**Polar metabolites in olfactory bulb versus cerebral cortex of aged C57BL/6N mice**

Olfactory bulb and cerebral cortex were dissected from the same 92-week-old wild-type C57BL/6N mice of both sexes after saline perfusion. Polar metabolites were measured by hydrophilic interaction chromatography with negative-mode mass spectrometry, and the olfactory bulb is compared against cortex.

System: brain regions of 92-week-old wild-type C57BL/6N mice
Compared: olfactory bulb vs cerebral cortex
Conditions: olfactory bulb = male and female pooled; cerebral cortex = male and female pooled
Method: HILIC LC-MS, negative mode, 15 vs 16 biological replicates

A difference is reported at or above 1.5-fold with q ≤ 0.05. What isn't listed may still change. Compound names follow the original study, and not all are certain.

Of 157 compounds compared, 11 were higher and 14 lower in “olfactory bulb” than in “cerebral cortex”.

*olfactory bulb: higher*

| compound | factor | consistent replicates |
| --- | --- | --- |
| Carnosine | 13-fold | 15/15 |
| Homovanillic acid | 6.3-fold | 15/15 |
| N-Acetylcarnosine | 4.6-fold | 15/15 |
| Hexose phosphate | 3.8-fold | 15/15 |
| N-Acetylglutamic acid | 2.6-fold | 15/15 |
| Glucuronic acid | 2.3-fold | 14/15 |
| Cytidine | 2.3-fold | 15/15 |
| Mannose | 2.2-fold | 14/15 |
| N-Acetylglucosamine 6-phosphate | 2.1-fold | 15/15 |
| Prostaglandin F2beta | 1.7-fold | 13/15 |
| N-Acetylaspartic acid | 1.5-fold | 13/15 |

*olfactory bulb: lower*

| metabolite | factor | consistent replicates |
| --- | --- | --- |
| Ser-Thr | 2.9-fold | 15/15 |
| Leu-Gln | 2.9-fold | 13/15 |
| Ser-Gly | 2.8-fold | 15/15 |
| Ala-Thr | 2.8-fold | 15/15 |
| Valyl-Threonine | 2.1-fold | 13/15 |
| Glycyl-Valine | 2-fold | 14/15 |
| Val-Ser | 1.8-fold | 15/15 |
| Ala-Ala | 1.8-fold | 12/15 |
| Glu-Thr | 1.7-fold | 14/15 |
| Anserine | 1.7-fold | 15/15 |
| Gly-Asp | 1.7-fold | 14/15 |
| Ser-Val | 1.7-fold | 14/15 |
| Arginine | 1.6-fold | 15/15 |
| NAD+ | 1.5-fold | 13/15 |

Carnosine and N-acetylcarnosine stand out as higher in the olfactory bulb, consistent with the dipeptide's long-known abundance in olfactory receptor neurons and their bulb terminals. Homovanillic acid, a dopamine metabolite, is also higher, fitting the bulb's dopaminergic periglomerular interneurons. Several short dipeptides are lower in the bulb than in cortex.